## Trypanosoma cruzi Tc00.1047053508577.60 (Uncharacterized protein)

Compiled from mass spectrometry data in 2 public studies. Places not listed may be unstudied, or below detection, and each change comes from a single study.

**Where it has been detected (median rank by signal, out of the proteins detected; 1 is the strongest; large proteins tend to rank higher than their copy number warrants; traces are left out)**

- epimastigotes | #1100 of 7500 (1 study)
- trypomastigotes | #780 of 3400 (1 study)
- amastigotes | #930 of 4700 (1 study)
- cultured cells | #1300 of 1900 (1 study)